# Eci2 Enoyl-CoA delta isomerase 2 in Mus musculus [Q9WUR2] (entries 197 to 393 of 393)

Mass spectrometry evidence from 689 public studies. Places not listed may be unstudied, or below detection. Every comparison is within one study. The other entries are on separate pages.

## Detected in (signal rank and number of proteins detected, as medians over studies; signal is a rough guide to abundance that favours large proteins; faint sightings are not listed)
- NIH-3T3 cells — #2500 of 5300 (6 studies, 1700 to 2800)
- liver endothelial cells — #2200 of 4100 (1 study)
- MIN6 cells — #3200 of 8300 (1 study)
- mIMCD-3 cells — #2500 of 5100 (2 studies, 2300 to 2600)
- spinal cord macrophages — #3200 of 8400 (1 study)
- lung tumor — #2600 of 5500 (1 study)
- IMG microglial cells — #3100 of 7700 (2 studies, 2200 to 3900)
- anterior presomitic mesoderm — #3000 of 7500 (1 study)
- mammary xenograft tumor (Homo sapiens with Mus musculus) — #3200 of 8100 (1 study)
- blood myeloid cells — #2800 of 6000 (1 study)
- retinal progenitor cells — #2500 of 4700 (1 study)
- intestinal organoids — #2600 of 5300 (2 studies, 2400 to 2900)
- mast cells — #3000 of 6600 (1 study)
- prostate — #2000 of 3100 (2 studies, 1800 to 2300)
- preMegE bone marrow progenitors — #2400 of 4200 (1 study)
- bone marrow-derived macrophages — #3000 of 6200 (7 studies, 1400 to 3900)
- cardiac outflow tract — #3000 of 6200 (1 study)
- kidney medullary cells — #2500 of 4200 (1 study)
- NSC-34 cells — #3000 of 6300 (1 study)
- cytotoxic T cells — #3100 of 6600 (5 studies, 2700 to 3700)
- intestinal crypts — #2400 of 4100 (1 study)
- embryonic stem cells — #2800 of 5300 (15 studies, middle half 2500 to 3400)
- fetal liver HSPCs — #2300 of 3800 (1 study)
- spleen T cells — #2200 of 3300 (1 study)
- B cells — #3200 of 6800 (2 studies, 2900 to 3400)
- mini-oocytes — #3000 of 6000 (1 study)
- immortalized bone marrow-derived macrophages — #2700 of 4900 (2 studies, 2400 to 3000)
- spleen B cells — #3000 of 5900 (2 studies, 2800 to 3200)
- J774A.1 cells — #3000 of 5900 (1 study)
- forepaw — #2300 of 3500 (1 study)
- gastruloids — #2800 of 5000 (1 study)
- Th2 cells — #3300 of 7200 (2 studies, 2800 to 3800)
- hippocampal CA pyramidal cell layer — #2400 of 3800 (1 study)
- pluripotent stem cells — #3400 of 7000 (1 study)
- natural killer cells — #2800 of 4600 (1 study)
- activated splenocytes — #2900 of 5000 (1 study)
- blood progenitor cells — #3700 of 8300 (1 study)
- retina — #2800 of 4600 (8 studies, middle half 2100 to 3000)
- muscle stem cells — #3200 of 5900 (2 studies, 1900 to 4400)
- cortico-hippocampal neurons — #2600 of 3800 (1 study)
- RAW264.7 cells — #3000 of 5300 (3 studies, 2700 to 3200)
- dentate gyrus granule cell layer — #2600 of 3700 (1 study)
- Ba/F3 cells — #3100 of 5300 (2 studies)
- head — #3300 of 5800 (1 study)
- pelvis — #3500 of 6100 (1 study)
- CD8+ T cells — #3700 of 6800 (10 studies, middle half 2600 to 4400)
- CLU177 cells — #2900 of 4100 (1 study)
- Hoxb8 progenitor cells — #3100 of 4800 (1 study)
- N9 microglia — #3600 of 6300 (1 study)
- round spermatids — #3600 of 6100 (2 studies, 3100 to 4100)
- activated B cells — #4100 of 7800 (2 studies, 3700 to 4500)
- femur — #3700 of 6200 (1 study)
- immortalized macrophages — #3300 of 4900 (1 study)
- forearm bone — #3800 of 6400 (1 study)
- AML cells — #3700 of 5600 (1 study)
- embryo — #3900 of 5700 (1 study)
- bone marrow inflammatory monocytes — #4200 of 6700 (1 study)
- CGR8 cells — #4100 of 6000 (1 study)
- small cell lung cancer cells — #4000 of 5700 (1 study)
- hippocampal graft (Homo sapiens with Mus musculus) — #4700 of 7600 (1 study)
- ML-1 cells — #4700 of 7000 (1 study)

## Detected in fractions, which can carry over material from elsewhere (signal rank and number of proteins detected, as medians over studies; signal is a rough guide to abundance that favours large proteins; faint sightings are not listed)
- liver, mitochondria — #180 of 1600 (9 studies, middle half 170 to 220)
- brain microvessels, microvascular fragments — #520 of 9100 (1 study)
- brown adipose tissue, mitochondria — #180 of 1100 (7 studies, 140 to 230)
- heart, mitochondria — #200 of 1200 (12 studies, middle half 160 to 200)
- heart left ventricle, soluble fraction — #380 of 3800 (1 study)
- gastrocnemius muscle, soluble fraction — #430 of 4300 (1 study)
- primary hepatocytes, insoluble fraction — #310 of 2200 (1 study)
- kidney, mitochondria — #230 of 1100 (2 studies, 120 to 350)
- liver, extracellular matrix — #390 of 2800 (1 study)
- heart, membranes — #470 of 3800 (2 studies, 320 to 610)
- liver, cytoplasm — #640 of 6600 (1 study)
- skeletal muscle, mitochondria — #270 of 1000 (1 study)
- liver, nuclear extract — #770 of 6500 (1 study)
- heart, decellularized extracellular matrix — #510 of 2600 (1 study)
- liver, membranes — #660 of 3500 (1 study)
- kidney, extracted fraction — #570 of 2300 (1 study)
- brown adipocytes, mitochondria — #760 of 3200 (1 study)
- brain, mitochondria — #680 of 2400 (3 studies, 520 to 870)
- bone marrow, membranes — #1400 of 8500 (1 study)
- kidney, nuclear extract — #1300 of 7200 (1 study)
- small intestinal epithelial cells, membranes — #1300 of 6400 (1 study)
- brain, membranes — #1200 of 4600 (1 study)
- hippocampus, synaptosomes — #1400 of 5600 (2 studies, 780 to 2000)
- cerebral cortex, synaptoneurosomes — #2000 of 8600 (1 study)
- C2C12 cells, cytoplasm — #1800 of 6900 (1 study)
- lung, nuclear extract — #2200 of 7400 (1 study)
- striatum, synaptosomes — #2300 of 7800 (1 study)
- cerebral cortex, synaptosomes — #2300 of 8100 (1 study)

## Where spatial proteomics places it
- mitochondrion — liver, E14TG2a cells

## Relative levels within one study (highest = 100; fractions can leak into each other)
- kidney mitochondria 100, liver mitochondria 94, heart mitochondria 47, brown adipose tissue mitochondria 33
- right ventricle 100, left ventricle 77, left atrium 20, right atrium 19
- podocytes 100, mesangial cells 48, glomerular endothelial cells 36
- kidney 100, lung 20, thymus 14, spleen 9
- skeletal muscle 100, muscle-tendon junction 85, tendon 42
- kidney 100, liver 83, brain 23
- heart 100, kidney 53, liver 47, gonadal adipose tissue 45, down to bone marrow 11
- dorsal root ganglion 100, dorsal spinal cord 87, sciatic nerve 59, paw skin 39
- fractions of 4T1 cells: 2800 g pellet 100, motile vesicles 75, blebbisomes 73, large extracellular vesicles 24, down to small extracellular vesicles 4

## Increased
- aorta segments of adult male Ldlr-/- mice; angiotensin II infusion vs saline: 1.6-fold (n=48)
- mouse Ba/F3 cells expressing FLT3-ITD with the insertion in the juxtamembrane domain; quizartinib (24 h) vs untreated: 1.6-fold (n=4)
- biceps femoris muscle of young mice; voluntary wheel running vs sedentary, female mice at ZT16: 1.6-fold (n=3)
- brown adipose tissue of mice; 12 weeks high-fat diet vs chow diet, in wild type: 1.5-fold (n=4)
- cultured mouse cells with wild-type ZNG1; Beng50 vs untreated, wild-type cells: 1.9-fold (n=4)
- mouse embryonic fibroblasts and early iPSC colonies during reprogramming with Yamanaka factors; CYLD-deficient vs wild-type, day 3 of reprogramming: 1.8-fold (n=3)
- mouse embryonic fibroblasts and early iPSC colonies during reprogramming with Yamanaka factors; CYLD-deficient vs wild-type, day 4 of reprogramming: 1.6-fold (n=3)
- gastrocnemius muscle of adult male mice; COX10 knockout vs wild type: 2.7-fold (n=3)
- mouse embryonic stem cell-derived gastruloids; 120 h vs 0 h: 1.7-fold (n=3)
- mini-gut organoids grown from mouse Lgr5+ intestinal stem cells in Matrigel; differentiated enterocyte-like state (Wnt inhibition with IWP-2) vs crypt-like state (Wnt stimulation with CHIR99021): 2.3-fold (n=3)
- mini-gut organoids grown in Matrigel from mouse Lgr5+ intestinal stem cells; differentiated (Wnt inhibition, IWP-2) vs crypt-like (Wnt stimulation, CHIR99021): 2.4-fold (n=3)
- kidney of C57BL/6J mice; 4 weeks vs 1 week of age: 2.1-fold (n=10)
- liver tissue of adult male C57BL/6N mice on a high-fat diet; IMT vs vehicle, both on a high-fat diet: 1.6-fold (n=3)
- liver of adult male C57BL/6J mice; high-fat diet alternating with ketogenic diet vs high-fat diet alone: 1.6-fold (n=2)
- liver of female Lal-/- (lysosomal acid lipase-deficient) mice; lanifibranor (30 mg/kg, 21 days) vs vehicle: 3.1-fold (n=4)
- cytoplasmic fraction of livers from 3-month-old C57BL/6 mice; p62 T352A knock-in vs p62 wild type, both with hepatocyte Atg7 knockout: 1.7-fold
- mouse NIH-3T3 fibroblasts; valinomycin with oleic acid vs valinomycin alone: quantified only in Valinomycin + oleic acid (n=3)
- primary hepatocytes isolated from liver of adult male C57BL/6NTac mice and 2D-cultured vs liver of adult male C57BL/6NTac mice; 24 h 2D culture of primary hepatocytes vs whole liver: 3-fold (n=8)
- YFP-high sorted Purkinje neurons of mice; Mfn2 knockout vs control, at 8 weeks: 1.7-fold (n=3)
- quadriceps muscle of young mice; voluntary wheel running vs sedentary, female mice at ZT16: 1.6-fold (n=3)
- sorted blood reticulocytes of mice; Ube2h conditional knockout (Vav1-Cre) vs wild type: 1.5-fold (n=3)
- small intestinal crypts of young mice; dietary restriction vs ad libitum feeding: 1.6-fold (n=4)
- subcutaneous white adipose tissue of adult male C57BL/6 mice; high-fat diet vs control diet: 1.5-fold (n=6)
- subcutaneous white adipose tissue of adult male C57BL/6 mice; high-fat diet in low responders vs control diet: 1.7-fold (n=5)
- subcutaneous white adipose tissue of male C57BL/6J mice; cold (5 °C) vs thermoneutral (30 °C), 3 weeks: 2.7-fold (n=5)
- testes of adult mice; Mov10l1 conditional knockout vs littermate control: 2.2-fold (n=5)
- white adipose tissue of mice; 5% protein vs 20% protein diet, both high-carbohydrate, wild type: 1.7-fold (n=4)

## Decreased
- primary B cells from mouse lymph nodes, activated in culture; LPS + IL-4 stimulation vs naive: 2-fold (n=3)
- B cells purified from lymph nodes of adult C57BL/6 mice; anti-CD40 + IL-4 (40 h) vs naive: 1.7-fold (n=3)
- B cells purified from lymph nodes of adult C57BL/6 mice; anti-IgM + anti-CD40 + IL-4 (40 h) vs naive: 1.7-fold (n=3)
- B cells purified from lymph nodes of adult C57BL/6 mice; anti-IgM + IL-4 (40 h) vs naive: 2.4-fold (n=3)
- cytoplasmic fraction of bone marrow cells from INR leukemic mice co-cultured with bone marrow endothelial cells; Compound 27 Elovl1 inhibitor (5 days) vs vehicle: 1.8-fold (n=3)
- CD8+ T cells from wild-type mice; CD3/CD28 stimulation for 48 h vs not stimulated, Foxk1 knockout: 2.6-fold (n=4)
- EpCAM+ colonic epithelial cells sorted from distal colon of C57BL/6 mice; wild-type C. rodentium-attached cells (6 dpi) vs uninfected: 1.4-fold (n=3)
- in vitro activated cytotoxic T lymphocytes from mouse, maintained in IL-2; Usp30 knockout vs wild type, IL-2 maintained: 2.3-fold (n=4)
- in vitro activated cytotoxic T lymphocytes from mouse, maintained in IL-2; Usp30 knockout vs wild type, both restimulated with anti-CD3 for 4.5 h: 1.7-fold (n=4)
- in vitro activated cytotoxic T lymphocytes from mouse, maintained in IL-2; Usp30 knockout vs wild type, both restimulated with anti-CD3 for 4.5 h plus cycloheximide: 2-fold (n=4)
- mouse embryonic stem cells (E14TG2a) differentiated towards epiblast-like cells; 48 h of epiblast-like cell induction vs untreated: 2.2-fold (n=4)
- mouse embryonic stem cells (E14TG2a) differentiated towards epiblast-like cells; 72 h of epiblast-like cell induction vs untreated: 2.3-fold (n=4)
- mouse E14Tg2a embryonic stem cells; serum/LIF steady state vs 2iL ground state: quantified only in 2iL ground state (n=3)
- mouse E14Tg2a embryonic stem cells; epiblast-like stem cells (72 h) vs 2iL ground state: quantified only in 2iL ground state (n=3)
- mouse E14Tg2a embryonic stem cells; 2iL to serum/LIF for 1 day vs 2iL: quantified only in 2iL ground state (n=3)
- mouse E14Tg2a embryonic stem cells; 2iL to serum/LIF for 3 days vs 2iL: quantified only in 2iL ground state (n=3)
- mouse E14Tg2a embryonic stem cells; 2iL to serum/LIF for 7 days vs 2iL: quantified only in 2iL ground state (n=3)
- epiblast-like cells differentiated for 48 h from mouse J1 embryonic stem cells vs naive mouse J1 embryonic stem cells cultured in 2i/LIF; epiblast-like cells (48 h differentiation) vs naive embryonic stem cells, both wild type: 3-fold (n=3)
- epididymal visceral white adipose tissue of mice; 4 weeks high-fat diet then 4 weeks chow vs 8 weeks regular chow: 2.4-fold (n=5)
- heart tissue of mice; heterozygous Chchd10 mutant knock-in vs wild type: 2.1-fold (n=4)
- hearts of mice; AAV wild-type Rbm20 vs PBS, in wild-type mice: 1.4-fold (n=4)
- immortalized mouse macrophages with CRISPR MARCKS knockout; LPS (6 h) vs untreated, in MARCKS knockout cells: 2.2-fold (n=3)
- immortalized mouse macrophages with CRISPR MARCKS knockout; LPS (24 h) vs untreated, in MARCKS knockout cells: 2.3-fold (n=3)
- intestinal epithelial cells isolated from the colon of mice; wild-type Citrobacter rodentium infection vs uninfected: 1.4-fold (n=2)
- kidney of adult mice; unilateral ureteral obstruction vs sham operation: 8-fold (n=5)
- liver of BALB/c nude mice; SEKI melanoma xenograft cachexia vs tumour-free controls, females: 1.4-fold (n=2)
- liver of BALB/c nude mice; SEKI melanoma xenograft cachexia vs tumour-free controls, males: 1.3-fold (n=2)
- liver of male C57BL/6 mice; CCl4 vs olive oil control: 1.4-fold (n=3)
- livers of adult female mice after 24 h fasting; hepatocyte Tsc1 knockout vs wild type: 1.5-fold (n=4)
- livers of adult female mice after 24 h fasting; hepatocyte Tsc1 knockout with RagA GTP vs wild type: 1.8-fold (n=4)
- cytoplasmic fraction of livers from 3-month-old C57BL/6 mice; hepatocyte-specific Atg7 knockout vs control: 2-fold
- cultured primary mouse mast cells; IgE and IL-4 vs untreated: 1.5-fold (n=4)
- allograft tumors of mouse melanoma cells grown in C57BL/6 mice; Ndufs4 knockout vs non-targeting control: 1.4-fold (n=4)
- mouse NIH/3T3 fibroblasts; cycloheximide vs control: 2.3-fold (n=4)
- paw skin (dermis and epidermis) of C57BL/6J mice; 14-week-old vs 4-week-old females: 1.5-fold (n=4)
- right ventricle of mice; Pkp2 conditional knockout vs control: 1.5-fold (n=5)
- sorted male germ cells from mouse testis; zygotene vs leptotene spermatocytes: 1.5-fold (n=3)
- spleen of C57BL/6J mice; 4 weeks vs 1 week of age: 1.6-fold (n=10)
- 24 h urine collections from adult LRP2(fl/fl);apoE-Cre mice; proximal tubule megalin deletion vs Cre-negative control, before cardiac arrest and CPR: 2.6-fold (n=2)
- visceral white adipose tissue of adult male C57BL/6 mice; high-fat diet in low responders vs control diet: 1.7-fold (n=6)

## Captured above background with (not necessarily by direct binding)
- APEX2 proximity-labelling streptavidin pull-downs from mouse C2C12 myoblasts; Twinkle-K320E-APEX2 vs empty vector: quantified only in K320E-APEX2 (n=3)
- streptavidin pull-downs of biotinylated proteins from mouse cortical neurons; Homer1 turboID vs cytosolic turboID: 2.2-fold (n=2)
- streptavidin pull-downs of biotin-tetrazine clicked proteins from mouse DC2.4 dendritic cells; 10 µM sterculic acid vs vehicle, no LPS: 2.3-fold (n=3)
- streptavidin pull-downs of mitochondrial proximity-labeled proteins from dissociated kidney cells of healthy C57BL/6 mice; photocatalyst CAT-S labeling vs no-catalyst control: 2.2-fold (n=3)

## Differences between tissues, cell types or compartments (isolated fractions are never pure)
- extracellular vesicles from mouse 4T1 breast cancer cells; MoVes vs small EVs: 18-fold higher (n=3)
- extracellular vesicles from mouse 4T1 breast cancer cells; MoVes vs large EVs: 2.6-fold higher (n=3)
- Mus musculus; brain capillary fraction vs whole brain lysate: 2.4-fold higher (n=4)
- Mus musculus; isolated brain endothelial cells vs full brain tissue: 2.4-fold higher (n=4)
- Mus musculus synaptic membranes; cerebellum vs hippocampus, males: 5.3-fold lower (n=4)
- Mus musculus; GFP-positive interneurons vs GFP-negative cells, both sham: 1.5-fold lower (n=6)
- Mus musculus mitochondria; heart vs skeletal muscle mitochondria, fed: 1.8-fold higher (n=5)
- Mus musculus; kidney vs brain: 2-fold higher (n=2)
- Mus musculus; kidney vs brain: 4.3-fold higher (n=2)
- Mus musculus nuclear extract; kidney vs liver, ZT4: 2-fold lower (n=3)
- Mus musculus nuclear extract; kidney vs liver, ZT10: 2.5-fold lower (n=3)
- Mus musculus; abscess vs cortex, 4 days post infection: 2.5-fold lower (n=3)
- heart tissue of mice; left atrium vs left ventricle: 3.6-fold lower (n=3)
- Mus musculus mitochondria; liver vs heart: 2-fold higher (n=5)
- hepatocytes sorted by CD73 and E-cadherin from mouse liver; lobule layer 8 vs lobule layer 1: 2.8-fold lower (n=5)
- Mus musculus; liver vs brain: 2.1-fold higher (n=2)
- Mus musculus; liver vs brain: 3.6-fold higher (n=2)
- Mus musculus; lung vs kidney: 5.8-fold lower (n=3)
- Mus musculus membranes; lung vs liver: 9.4-fold lower (n=3)
- Mus musculus nuclear extract; lung vs liver, ZT7: 2.2-fold lower (n=3)
- Mus musculus nuclear extract; lung vs liver, ZT10: 5.6-fold lower (n=3)
- Mus musculus; sorted mast cells vs total peritoneal exudate cells: 2.1-fold higher (n=6)
- Mus musculus; podocytes vs endothelial cells: 2.7-fold higher (n=5)
- Mus musculus; outer nuclear layer vs photoreceptor segments, in control mice: 2.6-fold lower (n=6)
- heart tissue of mice; right atrium vs right ventricle: 5.1-fold lower (n=3)
- soleus muscle of mice, dissected into parts; tendon vs central muscle: 2.3-fold lower (n=4)
- soleus muscle of mice, dissected into parts; tendon vs muscle-tendon junction: 2-fold lower (n=4)